**Pgap1 – GPI inositol-deacylase, Mus musculus [Q3UUQ7]**

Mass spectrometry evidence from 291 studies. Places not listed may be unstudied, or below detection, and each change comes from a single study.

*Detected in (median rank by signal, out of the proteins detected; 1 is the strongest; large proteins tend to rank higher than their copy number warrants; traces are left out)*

- gastric epithelial cells  #480 of 4400 (1 study)
- MIN6 cells  #600 of 5600 (2 studies, 270 to 930)
- primary neurons  #1000 of 9200 (1 study)
- hippocampal neurons  #1300 of 7300 (2 studies, 910 to 1600)
- spleen B cells  #1100 of 5900 (2 studies, 850 to 1400)
- pancreatic islets  #1200 of 5900 (5 studies, 330 to 1800)
- embryonic cerebral cortex  #1300 of 6200 (2 studies, 1300 to 1400)
- splenic red pulp macrophages  #1400 of 6400 (1 study)
- sperm  #1100 of 4200 (3 studies, 780 to 1500)
- cortical neurons  #1200 of 4900 (9 studies, middle half 980 to 1700)
- colon epithelium (Mus musculus with Citrobacter rodentium)  #1400 of 6300 (1 study)
- bone marrow-derived dendritic cells (Mus musculus with Murine coronavirus)  #910 of 2600 (1 study)
- N9 microglia  #1400 of 6300 (1 study)
- B cells  #1400 of 6000 (3 studies, 890 to 2700)
- intestinal organoids  #1300 of 4600 (3 studies, 740 to 1700)
- cortical astrocytes  #1500 of 6500 (1 study)
- forebrain excitatory neurons  #1300 of 4700 (1 study)
- KPK cells  #1200 of 3700 (1 study)
- thalamus  #1900 of 8800 (1 study)
- inhibitory forebrain neurons  #1300 of 3800 (1 study)
- cortical cultures (Mus musculus with Human alphaherpesvirus 1)  #1300 of 4100 (1 study)
- activated B cells  #1900 of 7800 (2 studies, 1300 to 2500)
- bone marrow-derived dendritic cells  #1100 of 2600 (1 study)
- pancreatic cancer organoids  #1600 of 5100 (1 study)
- neocortex  #1600 of 5100 (1 study)
- cardiac outflow tract  #1700 of 6200 (1 study)
- cortical neurons (Mus musculus with West Nile virus)  #1500 of 4800 (1 study)
- preosteoclasts  #1700 of 5600 (1 study)
- cortical cultures  #1500 of 4200 (1 study)
- mixed forebrain culture  #1400 of 3300 (1 study)
- spinal cord stem cell cultures  #1700 of 4900 (1 study)
- spinal cord macrophages  #2200 of 8400 (1 study)
- colon epithelial cells  #1700 of 4700 (5 studies, 1200 to 2700)
- spinal cord neural stem cells  #1800 of 5400 (1 study)
- hypothalamus  #2000 of 6300 (5 studies, 1800 to 2500)
- pancreatic cancer cells  #2100 of 7100 (1 study)
- embryo head  #2200 of 7400 (1 study)
- stomach  #2300 of 7700 (3 studies, 2000 to 2500)
- cultured hippocampal neurons  #1800 of 4400 (1 study)
- alveolar macrophages  #1700 of 4000 (1 study)
- lung tumor  #1800 of 4400 (1 study)
- gonadal white adipocytes  #2400 of 7600 (1 study)
- neural retina  #2300 of 6200 (2 studies, 2100 to 2500)
- submandibular gland  #1700 of 3600 (1 study)
- brainstem  #2000 of 5000 (2 studies, 1300 to 2800)
- marginal zone B cells  #2000 of 4900 (1 study)
- splenic marginal zone B cells  #2000 of 4900 (1 study)
- KP-1 cells  #1800 of 3600 (1 study)
- Hepa 1-6 cells  #2300 of 6100 (2 studies, 2100 to 2500)
- forebrain  #2600 of 7600 (1 study)
- pancreas  #2500 of 7000 (3 studies, 1900 to 3700)
- spermatocytes  #2500 of 7000 (1 study)
- epididymal white adipose tissue  #2200 of 5300 (2 studies, 1500 to 2900)
- cerebellum  #2400 of 6000 (5 studies, 1900 to 3700)
- dorsal root ganglion  #2800 of 7900 (3 studies, 980 to 2900)
- kidney  #2500 of 5900 (16 studies, middle half 2000 to 3500)
- cortico-hippocampal neurons  #2000 of 3800 (1 study)
- peritoneal exudate cells  #2200 of 4700 (1 study)
- glomerulus  #2100 of 4100 (2 studies)
- neural stem cells  #2100 of 4000 (3 studies, 1400 to 2200)
- mini-oocytes  #2600 of 6000 (1 study)
- brain  #2600 of 6000 (27 studies, middle half 2000 to 3300)
- cerebral cortex  #2600 of 5800 (10 studies, middle half 2200 to 3100)
- Neuro-2a cells  #2900 of 7200 (2 studies, 2200 to 3600)
- liver-recruited macrophages  #2400 of 4600 (1 study)
- lung adenocarcinoma cells  #2600 of 5500 (1 study)
- adipose tissue  #2800 of 6500 (1 study)
- hepatocytes  #3000 of 7100 (2 studies, 2700 to 3300)
- intestinal epithelial cells  #3000 of 7300 (1 study)
- B16-F10 cells  #3000 of 7400 (1 study)
- IMG microglial cells  #3100 of 7700 (2 studies, 2500 to 3700)
- embryo  #2700 of 5700 (1 study)
- BV-2 cells  #3200 of 8100 (1 study)
- retina  #2800 of 6100 (5 studies, 1900 to 3600)
- hepatoma cells  #3400 of 8600 (1 study)
- colon  #3500 of 9400 (2 studies, 3200 to 3900)
- quadriceps muscle  #2300 of 4000 (1 study)
- small cell lung cancer cells  #2800 of 5700 (1 study)
- spinal cord  #2700 of 5300 (2 studies, 1500 to 3800)
- prefrontal cortex  #2800 of 5600 (4 studies, 1500 to 3800)
- NSC-34 cells  #3000 of 6300 (1 study)
- thoracic aorta  #3300 of 7900 (1 study)
- lung fibroblasts  #3200 of 7100 (1 study)
- proximal colon  #2900 of 5900 (1 study)
- testis  #3200 of 7200 (1 study)
- spleen  #3300 of 7500 (9 studies, middle half 1900 to 4500)
- B16 cells  #2900 of 5600 (1 study)
- spermatogonia  #3000 of 5900 (2 studies, 2900 to 3100)
- distal colon  #3000 of 6000 (1 study)
- paw skin  #3300 of 6900 (2 studies, 3200 to 3300)
- liver  #3000 of 5700 (45 studies, middle half 2400 to 3600)
- pancreatic epithelial cells  #2900 of 5400 (1 study)
- bone marrow-derived macrophages  #3200 of 6200 (7 studies, 2000 to 3400)
- fibroblasts  #3600 of 7900 (1 study)
- striatum  #3500 of 7200 (4 studies, 1400 to 3700)
- ileum  #3200 of 6100 (1 study)
- brain endothelial cells  #3100 of 5800 (2 studies, 3000 to 3300)
- intestine  #3600 of 7800 (2 studies, 3300 to 4000)
- peritoneal mast cells  #2800 of 4700 (1 study)
- hippocampus  #3300 of 6300 (16 studies, middle half 2300 to 4100)
- cultured microglia  #3600 of 7000 (1 study)
- cardiomyocytes  #3100 of 5500 (1 study)
- kidney tubules  #3400 of 6100 (2 studies, 3300 to 3400)
- peritoneal macrophages  #3600 of 6800 (1 study)
- full-grown oocytes  #2900 of 4200 (1 study)
- retinal progenitor cells  #3000 of 4700 (1 study)
- Paneth cells  #3000 of 4600 (1 study)
- embryonic stem cells  #3800 of 7200 (7 studies, 2300 to 4500)
- large intestine  #3900 of 7300 (1 study)
- jejunum  #3400 of 5400 (3 studies, 1900 to 5500)
- small intestine  #3900 of 6900 (1 study)
- gastruloids  #3500 of 5500 (1 study)
- CD8+ T cells  #3800 of 6500 (1 study)
- cortex  #3900 of 6700 (1 study)
- microglia  #4100 of 7000 (5 studies, 980 to 6700)
- heart left ventricle  #3500 of 5000 (1 study)
- visceral adipose tissue  #4600 of 8700 (1 study)
- podocytes  #4300 of 7400 (1 study)
- lung  #4700 of 8800 (4 studies, 4200 to 5900)
- CD4+ T cells  #4300 of 7200 (2 studies, 4000 to 4600)
- immortalized bone marrow-derived macrophages  #4000 of 6300 (1 study)
- lymph node T cells  #4400 of 7000 (1 study)
- head  #4000 of 5800 (1 study)
- glomeruli  #5300 of 9700 (1 study)
- tenocytes  #4300 of 6200 (1 study)
- subcutaneous adipose tissue  #5100 of 8700 (1 study)
- embryonic fibroblasts  #5000 of 7700 (3 studies, 2000 to 5800)
- posterior presomitic mesoderm  #5300 of 7800 (1 study)

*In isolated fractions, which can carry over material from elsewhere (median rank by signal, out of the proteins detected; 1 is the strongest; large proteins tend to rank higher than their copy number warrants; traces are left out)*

- neocortex, polysomes  #140 of 2000 (1 study)
- lung, extracellular vesicles  #200 of 2600 (1 study)
- urinary bladder, integral membranes  #280 of 1800 (1 study)
- neocortex, 80S ribosomes  #330 of 2200 (1 study)
- spleen, integral membranes  #380 of 2200 (1 study)
- intestine, integral membranes  #490 of 1900 (1 study)
- brain, extracellular vesicles  #600 of 2900 (2 studies, 550 to 650)
- brain, membranes  #760 of 4300 (2 studies, 720 to 800)
- cortical neuron soma, soma  #920 of 5800 (1 study)
- kidney, integral membranes  #520 of 1700 (1 study)
- brain, pericentric heterochromatin  #690 of 2800 (1 study)
- frontal cortex, synaptosomes  #880 of 3000 (1 study)
- brain, synaptic vesicles  #920 of 3100 (1 study)
- liver, cytoplasm  #1700 of 6600 (1 study)
- cerebral cortex, synaptosomes  #2300 of 8100 (1 study)

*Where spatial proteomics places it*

- endoplasmic reticulum  cortical neurons, primary neurons
- endoplasmic reticulum and golgi apparatus  E14TG2a cells

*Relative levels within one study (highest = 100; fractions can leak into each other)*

- BV-2 cells 100, cultured microglia 57, microglia 25
- stomach 100, brain 53, large intestine 37, spleen 27, down to gonadal adipose tissue 16
- dorsal spinal cord 100, dorsal root ganglion 18, paw skin 15, sciatic nerve 4
- fractions of neural stem cells: nucleus 100, whole 48, cytosol 9
- striatum 100, septum 84, tectum 84, olfactory bulb 82, down to cerebellum 45
- fractions of 4T1 cells: motile vesicles 100, 2800 g pellet 84, blebbisomes 60, large extracellular vesicles 25, down to small extracellular vesicles 2

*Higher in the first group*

- splenic follicular B cells from mice, sorted and activated in culture with anti-IgM and IL-4 for 24 h | Myc knockout vs control | 1.6-fold (n=3)
- primary B cells from mouse lymph nodes, activated in culture | rapamycin vs no rapamycin, both with anti-IgM + anti-CD40 + IL-4 | 1.7-fold (n=3)
- primary B cells from mouse lymph nodes | MYCi361 vs untreated, both activated | 1.9-fold (n=3)
- membrane fraction of bone marrow cells from INR leukemic mice co-cultured with bone marrow endothelial cells | Compound 27 Elovl1 inhibitor (7 days) vs vehicle | 2.6-fold (n=3)
- primary CD4+ T cells from mice transduced with an empty vector | CD3/CD28 activation for 24 h vs non-stimulated, empty vector | 1.7-fold (n=4)
- primary CD4+ T cells from mice transduced with an empty vector | CD3/CD28 activation for 48 h vs non-stimulated, empty vector | 1.9-fold (n=4)
- isolated colonic epithelial cells of mice | epithelial Dhps deletion vs floxed control, both infected with Citrobacter rodentium | 4.3-fold (n=3)
- EpCAM+ colonic epithelial cells sorted from distal colon of C57BL/6 mice | wild-type C. rodentium-attached cells (6 dpi) vs uninfected | 1.3-fold (n=3)
- EpCAM+ colonic epithelial cells sorted from distal colon of C57BL/6 mice | CRM12 C. rodentium-attached cells (6 dpi) vs uninfected | 1.3-fold (n=3)
- EpCAM+ colonic epithelial cells sorted from distal colon of C57BL/6 mice | C. rodentium-attached vs non-attached cells, CRM12 infection at 6 dpi | 1.4-fold (n=3)
- mouse embryonic fibroblasts and early iPSC colonies during reprogramming with Yamanaka factors | CYLD-deficient vs wild-type, day 3 of reprogramming | 1.8-fold (n=3)
- mouse embryonic fibroblasts and early iPSC colonies during reprogramming with Yamanaka factors | CYLD-deficient vs wild-type, day 4 of reprogramming | 2.2-fold (n=3)
- mouse embryonic stem cells (E14TG2a) differentiated towards epiblast-like cells | 24 h of epiblast-like cell induction vs untreated | 1.9-fold (n=4)
- mouse embryonic stem cells (E14TG2a) differentiated towards epiblast-like cells | 48 h of epiblast-like cell induction vs untreated | 2.9-fold (n=4)
- mouse embryonic stem cells (E14TG2a) differentiated towards epiblast-like cells | 72 h of epiblast-like cell induction vs untreated | 2.1-fold (n=4)
- mouse EPP2 pancreatic cancer cells with doxycycline-induced Cas9 | Ctu1 knockout vs control, both with 50 nM rapamycin | 1.8-fold (n=5)
- mouse EPP2 pancreatic cancer cells with doxycycline-induced Cas9 | Elp3 knockout vs control, both with 50 nM rapamycin | 2-fold (n=5)
- mouse EPP2 pancreatic cancer cells with doxycycline-induced Cas9 | 50 nM rapamycin (40 h) vs DMSO in Ctu1 knockout cells | 1.8-fold (n=5)
- mouse EPP2 pancreatic cancer cells with doxycycline-induced Cas9 | 50 nM rapamycin (40 h) vs DMSO in Elp3 knockout cells | 1.8-fold (n=5)
- forepaws of mice | RDEB vs wild type, 3-4 weeks old | quantified only in RDEB 4 wk (n=3)
- mouse embryonic stem cell-derived gastruloids | 48 h vs 0 h | 1.5-fold (n=3)
- mouse embryonic stem cell-derived gastruloids | 72 h vs 0 h | 2.1-fold (n=3)
- mouse embryonic stem cell-derived gastruloids | 96 h vs 0 h | 2.1-fold (n=3)
- mouse embryonic stem cell-derived gastruloids | 120 h vs 0 h | 1.5-fold (n=3)
- medium conditioned for 24 h by gonadal white adipose tissue adipocytes from high-fat-diet-fed mice | medium from Atg7 knockout adipocytes vs medium from wild type adipocytes, both on high-fat diet | 1.9-fold (n=4)
- mitochondria isolated from liver of adult C3H/HeJ mice | DEN-induced tumor vs nontumor tissue of DEN-treated mice | 1.5-fold (n=9)
- lung tissue of mice | bleomycin vs saline, in Vcan heterozygous mice | 1.7-fold (n=3)
- CD11b-positive microglia isolated from cerebrum of mice | APP NL-G-F knock-in vs wild type, 12 months old | 2.9-fold (n=3)
- oocyte-like cells (mini-oocytes) induced in culture from mouse embryonic stem cells vs fully grown oocytes collected from ovaries of mice | 4F mini-oocytes (day 21) vs in vivo fully grown oocytes | 2-fold (n=3)
- oocyte-like cells (mini-oocytes) induced in culture from mouse embryonic stem cells vs fully grown oocytes collected from ovaries of mice | 8F mini-oocytes (day 21) vs in vivo fully grown oocytes | 4-fold (n=3)
- neocortex lysate of CD-1 mice | E15.5 vs E14 | 1.8-fold (n=3)
- spleen of C57BL/6J mice | 4 weeks vs 1 week of age | 2.2-fold (n=10)
- murine T cells | hypoxia vs normoxia, wild type | 3.3-fold (n=4)

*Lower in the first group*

- primary B cells from mouse lymph nodes, activated in culture | LPS + IL-4 stimulation vs naive | 2.7-fold (n=3)
- primary B cells from mouse lymph nodes | activated vs naive | 3.1-fold (n=3)
- CD19+ B cells sorted from lymph nodes of adult C57BL/6 mice | LPS and IL-4 (24 h) vs naive | 2.6-fold (n=3)
- B cells purified from lymph nodes of adult C57BL/6 mice | anti-IgM (40 h) vs naive | 9.2-fold (n=3)
- B cells purified from lymph nodes of adult C57BL/6 mice | anti-IgM + anti-CD40 (40 h) vs naive | 6.8-fold (n=3)
- B cells purified from lymph nodes of adult C57BL/6 mice | anti-IgM + IL-4 (40 h) vs naive | 12-fold (n=3)
- brain of C57BL/6J mice | 4 weeks vs 1 week of age | 2.8-fold (n=9)
- cultured Kras-driven mouse cancer cells (PMXS vector control line) | interferon gamma vs untreated | 1.3-fold (n=3)
- immortalized adult-derived mouse microglial (IMG) cells | LPS (24 h) vs untreated, in wild type cells | 1.7-fold (n=3)
- inguinal white adipose tissue of adult male C57BL/6J mice | high-fat diet-induced obesity vs chow-fed control | 1.9-fold (n=5)
- Slc33a1 knockout KPK mouse lung cancer cells | Slc33a1 knockout with empty vector vs Slc33a1 cDNA add-back | 1.9-fold (n=3)
- liver of male C57BL/6 mice | CCl4 vs olive oil control | 1.3-fold (n=3)
- liver of mice | liver-specific Lonp1 knockout vs wild type | 3.1-fold (n=3)
- liver of mice | high-fat diet vs normal chow diet | 1.6-fold (n=8)
- sorted male germ cells from mouse testis | early pachytene vs zygotene spermatocytes | 2.1-fold (n=3)
- subcutaneous white adipose tissue of male C57BL/6J mice | cold (5 °C) vs thermoneutral (30 °C), 3 weeks | 1.6-fold (n=5)
- in vitro polarised CD4+ T cells from spleen and lymph nodes of mice | pathogenic Th2 (TSLP + anti-GITR) vs classical Th2 polarisation, in HDAC1 knockout cells | 1.3-fold (n=4)

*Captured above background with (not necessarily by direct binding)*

- streptavidin pull-downs of biotinylated proteins from cultured mouse embryonic cortical neurons | Myc-BirA*-TRIM9 deltaRING pull-down vs Myc-BirA* alone | 2.5-fold (n=2)

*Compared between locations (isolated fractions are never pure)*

- extracellular vesicles from mouse 4T1 breast cancer cells | MoVes vs small EVs | 49-fold higher (n=3)
- extracellular vesicles from mouse 4T1 breast cancer cells | MoVes vs large EVs | 3.5-fold higher (n=3)
- Mus musculus | brain capillary fraction vs whole brain lysate | 1.9-fold lower (n=4)
- Mus musculus | dorsal spinal cord vs dorsal root ganglia | 5.7-fold higher (n=6)
- Mus musculus | kidney vs brain | 1.4-fold lower (n=2)
- Mus musculus nuclear extract | kidney vs liver, ZT7 | 2.4-fold lower (n=3)
- mouse neural stem cells | nucleus vs whole cell input | 2.1-fold higher (n=4)
- mouse neural stem cells | nucleus vs cytosol | 11-fold higher (n=4)
- Mus musculus | sorted mast cells vs total peritoneal exudate cells | 2.1-fold lower (n=6)
- Mus musculus | pDC vs cDC2 | 7.2-fold lower (n=4)
- Mus musculus | thymus vs spleen | quantified only in spleen (n=3)